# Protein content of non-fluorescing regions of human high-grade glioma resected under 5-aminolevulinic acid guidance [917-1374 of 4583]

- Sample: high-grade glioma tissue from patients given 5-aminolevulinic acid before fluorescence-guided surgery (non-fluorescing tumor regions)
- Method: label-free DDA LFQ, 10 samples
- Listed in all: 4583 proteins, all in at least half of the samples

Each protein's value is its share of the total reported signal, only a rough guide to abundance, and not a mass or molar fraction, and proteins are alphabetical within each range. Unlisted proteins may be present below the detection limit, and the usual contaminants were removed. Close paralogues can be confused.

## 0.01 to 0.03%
- A1BG [P04217]
- AASS [Q9UDR5]
- ABI1 [Q8IZP0]
- ACAA2 [P42765]
- ACLY [P53396]
- ACOT7 [O00154]
- ACTA2/ACTG2 [P62736]
- ACTR1B [P42025]
- ADD2 [P35612]
- AHSG [P02765]
- AIFM1 [O95831]
- AK2 [P54819]
- ALAD [P13716]
- ALDH3A2 [P51648]
- ANK3 [Q12955]
- ANKFY1 [Q9P2R3]
- ANTXR1 [Q9H6X2]
- ANXA7 [P20073]
- AP1B1 [Q10567]
- APOC3 [P02656]
- ARPC1B [O15143]
- ARPC5L [Q9BPX5]
- ATL3 [Q6DD88]
- ATP6V0D1 [P61421]
- BAZ1A [Q9NRL2]
- BDH2 [Q9BUT1]
- C4BPA [P04003]
- CACYBP [Q9HB71]
- CAP2 [P40123]
- CAPN1 [P07384]
- CBX3 [Q13185]
- CDS2 [O95674]
- CHCHD3 [Q9NX63]
- CHMP4B [Q9H444]
- CLASP1 [Q7Z460]
- CLPTM1 [O96005]
- CMPK1 [P30085]
- CNPY2 [Q9Y2B0]
- CNPY3 [Q9BT09]
- COL3A1 [P02461]
- COPS3 [Q9UNS2]
- COQ7 [Q99807]
- CP [P00450]
- CRYL1 [Q9Y2S2]
- CRYM [Q14894]
- CYB5R1 [Q9UHQ9]
- CYP51A1 [Q16850]
- CYRIB [Q9NUQ9]
- DCTN1 [Q14203]
- DDX3X [O00571]
- DEK [P35659]
- DMAC2L [Q99766]
- DMXL2 [Q8TDJ6]
- DNA2 [P51530]
- DNAJC7 [Q99615]
- DNM1L [O00429]
- DNM3 [Q9UQ16]
- DST [Q03001]
- DYNLL1 [P63167]
- DYNLT1 [P63172]
- ECI1 [P42126]
- EEA1 [Q15075]
- EIF2S3/EIF2S3B [P41091]
- EIF3C/EIF3CL [Q99613]
- EIF4A2 [Q14240]
- EPB41L1 [Q9H4G0]
- EPB41L3 [Q9Y2J2]
- ERP44 [Q9BS26]
- ETHE1 [O95571]
- FAHD1 [Q6P587]
- FARP1 [Q9Y4F1]
- FASN [P49327]
- FKBP2 [P26885]
- FKBP4 [Q02790]
- FLOT2 [Q14254]
- G3BP2 [Q9UN86]
- GAA [P10253]
- GART [P22102]
- GC [P02774]
- GCSH [P23434]
- GDA [Q9Y2T3]
- GDAP1 [Q8TB36]
- GET3 [O43681]
- GLTP [Q9NZD2]
- GNA11 [P29992]
- GNAI3 [P08754]
- GSTK1 [Q9Y2Q3]
- H1-3 [P16402]
- HACD3 [Q9P035]
- HDHD2 [Q9H0R4]
- HEBP1 [Q9NRV9]
- HIBADH [P31937]
- HIGD1A [Q9Y241]
- HLA-C [P10321]
- HMGA1 [P17096]
- HNRNPA0 [Q13151]
- HNRNPH2 [P55795]
- HNRNPUL2 [Q1KMD3]
- HSPA2 [P54652]
- HYOU1 [Q9Y4L1]
- IDE [P14735]
- IDH3B [O43837]
- IDH3G [P51553]
- ILF3 [Q12906]
- IMPA1 [P29218]
- IPO4 [Q8TEX9]
- ITGAV [P06756]
- ITIH2 [P19823]
- IVD [P26440]
- KBTBD11 [O94819]
- KHDRBS1 [Q07666]
- KHSRP [Q92945]
- KNG1 [P01042]
- LETM1 [O95202]
- LGALS3BP [Q08380]
- LONP1 [P36776]
- LRP1 [Q07954]
- LRRC47 [Q8N1G4]
- LTA4H [P09960]
- MAP2K2 [P36507]
- MAPK3 [P27361]
- MAT2A [P31153]
- MECP2 [P51608]
- MPST [P25325]
- MVP [Q14764]
- MYDGF [Q969H8]
- MYL1/MYL3 [P05976]
- NAGK [Q9UJ70]
- NAPB [Q9H115]
- NARS1 [O43776]
- NDUFA10 [O95299]
- NDUFA13 [Q9P0J0]
- NDUFB5 [O43674]
- NDUFS2 [O75306]
- NDUFS3 [O75489]
- NDUFS6 [O75380]
- NDUFS7 [O75251]
- NDUFV2 [P19404]
- NEMF [O60524]
- NHERF1 [O14745]
- NONO [Q15233]
- NOP2 [P46087]
- NTM [Q9P121]
- NUCB1 [Q02818]
- NUCKS1 [Q9H1E3]
- NUMA1 [Q14980]
- OMG [P23515]
- OSBPL1A [Q9BXW6]
- P0DOX2 – Immunoglobulin alpha-2 heavy chain
- PACSIN1 [Q9BY11]
- PAFAH1B3 [Q15102]
- PDCD6IP [Q8WUM4]
- PGM2 [Q96G03]
- PGM3 [O95394]
- PHKB [Q93100]
- PIP4K2A [P48426]
- PLCB1 [Q9NQ66]
- PLG [P00747]
- PPP1R12A [O14974]
- PPP1R7 [Q15435]
- PPP2CA [P67775]
- PPP2R2A [P63151]
- PRKAR2A [P13861]
- PRPF19 [Q9UMS4]
- PSMA1 [P25786]
- PSMA3 [P25788]
- PSMB2 [P49721]
- PSMB4 [P28070]
- PSMB6 [P28072]
- PSMC3 [P17980]
- PSMD2 [Q13200]
- PSME1 [Q06323]
- PSME2 [Q9UL46]
- PTPN11 [Q06124]
- RAB1B [Q9H0U4]
- RAB3A [P20336]
- RAB5B [P61020]
- RAP1A [P62834]
- RAP1GDS1 [P52306]
- RBBP9 [O75884]
- RHOG [P84095]
- RPL13 [P26373]
- RPL15 [P61313]
- RPL17 [P18621]
- RPL23A [P62750]
- RPL27A [P46776]
- RPL28 [P46779]
- RPL29 [P47914]
- RPL6 [Q02878]
- RPS14 [P62263]
- RPS15A [P62244]
- RPS16 [P62249]
- RPS17 [P08708]
- RPS21 [P63220]
- RPS26/RPS26P11 [P62854]
- RPS27 [P42677]
- RPS6 [P62753]
- RPS9 [P46781]
- RSF1 [Q96T23]
- RTN1 [Q16799]
- RTRAF [Q9Y224]
- SCARB2 [Q14108]
- SCP2 [P22307]
- SEC14L2 [O76054]
- SEC22B [O75396]
- SELENON [Q9NZV5]
- SERINC1 [Q9NRX5]
- SLC1A4 [P43007]
- SLC25A22 [Q9H936]
- SNCB [Q16143]
- SNRPA [P09012]
- SNRPD3 [P62318]
- SNTB1 [Q13884]
- SNU13 [P55769]
- SNX3 [O60493]
- SRGAP3 [O43295]
- SSB [P05455]
- STOML2 [Q9UJZ1]
- STX12 [Q86Y82]
- STX7 [O15400]
- SUCLA2 [Q9P2R7]
- SUCLG2 [Q96I99]
- SYNE1 [Q8NF91]
- SYPL1 [Q16563]
- TAGLN3 [Q9UI15]
- TARDBP [Q13148]
- TBCB [Q99426]
- TBL3 [Q12788]
- TMEM109 [Q9BVC6]
- TMEM205 [Q6UW68]
- TMX1 [Q9H3N1]
- TRIM2 [Q9C040]
- TRIM21 [P19474]
- TSN [Q15631]
- TST [Q16762]
- TXNDC17 [Q9BRA2]
- UQCRQ [O14949]
- USP14 [P54578]
- VAPB [O95292]
- VARS1 [P26640]
- VPS13C [Q709C8]
- VPS16 [Q9H269]
- VTA1 [Q9NP79]
- YARS1 [P54577]
- YBX1 [P67809]

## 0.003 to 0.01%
- ABCC1 [P33527]
- ABHD14B [Q96IU4]
- ACAA1 [P09110]
- ACO1 [P21399]
- ACP1 [P24666]
- ACYP2 [P14621]
- AGRN [O00468]
- AK4 [P27144]
- AKAP12 [Q02952]
- ALCAM [Q13740]
- ALOX5AP [P20292]
- AMPH [P49418]
- ANXA4 [P09525]
- APOO [Q9BUR5]
- APP [P05067]
- ARHGAP23 [Q9P227]
- ARL3 [P36405]
- ARL6IP1 [Q15041]
- ATP6V1C1 [P21283]
- ATP6V1D [Q9Y5K8]
- BCAS1 [O75363]
- BCHE [P06276]
- BLVRA [P53004]
- BTF3 [P20290]
- BTF3L4 [Q96K17]
- C1QB [P02746]
- CADM1 [Q9BY67]
- CCDC178 [Q5BJE1]
- CEP41 [Q9BYV8]
- CNTNAP1 [P78357]
- CORO2B [Q9UQ03]
- COX7A2L [O14548]
- COX7C [P15954]
- CRAT [P43155]
- CRK [P46108]
- CRKL [P46109]
- CRNKL1 [Q9BZJ0]
- CSNK2B [P67870]
- CTNNA1 [P35221]
- CTNND2 [Q9UQB3]
- CTTN [Q14247]
- CUL3 [Q13618]
- CZIB [Q9NWV4]
- DBNL [Q9UJU6]
- DCN [P07585]
- DDB1 [Q16531]
- DDHD2 [O94830]
- DNAJA1 [P31689]
- DNAJC5 [Q9H3Z4]
- DSP [P15924]
- EHD1 [Q9H4M9]
- EIF2S1 [P05198]
- EIF6 [P56537]
- ELAVL1 [Q15717]
- EPRS1 [P07814]
- EWSR1 [Q01844]
- EXOC4 [Q96A65]
- FAM162A [Q96A26]
- FBLN1 [P23142]
- FBN1 [P35555]
- FERMT2 [Q96AC1]
- FN3K [Q9H479]
- FUNDC2 [Q9BWH2]
- G6PD [P11413]
- GABRA1 [P14867]
- GALM [Q96C23]
- GAMT [Q14353]
- GIGYF2 [Q6Y7W6]
- GLRX [P35754]
- GLS [O94925]
- GNAZ [P19086]
- GPX4 [P36969]
- GUK1 [Q16774]
- H1-10 [Q92522]
- HAGH [Q16775]
- HDGF [P51858]
- HIGD2A [Q9BW72]
- HNRNPF [P52597]
- HSPH1 [Q92598]
- IGLL5/IGLC1 [P0DOX8]
- IMPDH2 [P12268]
- ISOC2 [Q96AB3]
- ITGA6 [P23229]
- KLC1 [Q07866]
- LAMP2 [P13473]
- LAMTOR1 [Q6IAA8]
- LAMTOR3 [Q9UHA4]
- LAMTOR5 [O43504]
- LCP1 [P13796]
- LGALS3 [P17931]
- LIN7C [Q9NUP9]
- LLGL1 [Q15334]
- LMAN1 [P49257]
- LRPPRC [P42704]
- LRRC40 [Q9H9A6]
- LRRC59 [Q96AG4]
- LSM5 [Q9Y4Y9]
- LSS [P48449]
- LY6H [O94772]
- LZIC [Q8WZA0]
- MAOA [P21397]
- MAPRE3 [Q9UPY8]
- MICOS13 [Q5XKP0]
- MLC1 [Q15049]
- MLEC [Q14165]
- MMAA [Q8IVH4]
- NAPG [Q99747]
- NAXE [Q8NCW5]
- NCAM2 [O15394]
- NDUFA12 [Q9UI09]
- NDUFA2 [O43678]
- NDUFB4 [O95168]
- NDUFS5 [O43920]
- NEGR1 [Q7Z3B1]
- NRGN [Q92686]
- NSFL1C [Q9UNZ2]
- NUDC [Q9Y266]
- OPA1 [O60313]
- ORM2 [P19652]
- PAK1 [Q13153]
- PBXIP1 [Q96AQ6]
- PDAP1 [Q13442]
- PDE1B [Q01064]
- PGRMC2 [O15173]
- PHYHIPL [Q96FC7]
- PIN1 [Q13526]
- PLP2 [Q04941]
- PLS3 [P13797]
- PMP2 [P02689]
- PNN [Q9H307]
- PPIF [P30405]
- PPP1CC [P36873]
- PRDX4 [Q13162]
- PRKACB [P22694]
- PRKDC [P78527]
- PRNP [P04156]
- PRPF38B [Q5VTL8]
- PRPSAP2 [O60256]
- PSMB1 [P20618]
- PSMC1 [P62191]
- PSMD1 [Q99460]
- PSMD11 [O00231]
- PSMD12 [O00232]
- PSMD4 [P55036]
- PSMD7 [P51665]
- RAB18 [Q9NP72]
- RAB35 [Q15286]
- RAB5A [P20339]
- RAB6B [Q9NRW1]
- RABL6 [Q3YEC7]
- RAP2A [P10114]
- RDH11 [Q8TC12]
- RNF20 [Q5VTR2]
- RNPEP [Q9H4A4]
- RO60 [P10155]
- RPL10 [P27635]
- RPL13A/RPL13AP3 [P40429]
- RPL18A [Q02543]
- RPL19 [P84098]
- RPL21 [P46778]
- RPL24 [P83731]
- RPL27 [P61353]
- RPL32 [P62910]
- RPL34 [P49207]
- RPL35 [P42766]
- RPL36 [Q9Y3U8]
- RPL38 [P63173]
- RPL5 [P46777]
- RPS23 [P62266]
- RPS24 [P62847]
- SART1 [O43290]
- SBSPON [Q8IVN8]
- SELENBP1 [Q13228]
- SEPTIN4 [O43236]
- SERBP1 [Q8NC51]
- SHMT2 [P34897]
- SLC25A1 [P53007]
- SLC2A3/SLC2A14 [P11169]
- SNRPD1 [P62314]
- SNX1 [Q13596]
- SNX6 [Q9UNH7]
- SORD [Q00796]
- SPG7 [Q9UQ90]
- SPP1 [P10451]
- STAT3 [P40763]
- STAT5A [P42229]
- STK39 [Q9UEW8]
- STRAP [Q9Y3F4]
- SYF2 [O95926]
- SYT1 [P21579]
- TFG [Q92734]
- THBS1 [P07996]
- TIMM13 [Q9Y5L4]
- TIMM8A [O60220]
- TJP1 [Q07157]
- TMED10 [P49755]
- TMED9 [Q9BVK6]
- TMEM43 [Q9BTV4]
- TPM2 [P07951]
- TPPP3 [Q9BW30]
- TRA2B [P62995]
- TSC22D1 [Q15714]
- TUBA1C [Q9BQE3]
- TXNDC5 [Q8NBS9]
- TXNRD1 [Q16881]
- U2AF1/U2AF1L4 [Q01081]
- UBE2D2 [P62837]
- UGGT1 [Q9NYU2]
- UHRF1 [Q96T88]
- USP38 [Q8NB14]
- WASHC4 [Q2M389]
- WDR37 [Q9Y2I8]
- XPNPEP1 [Q9NQW7]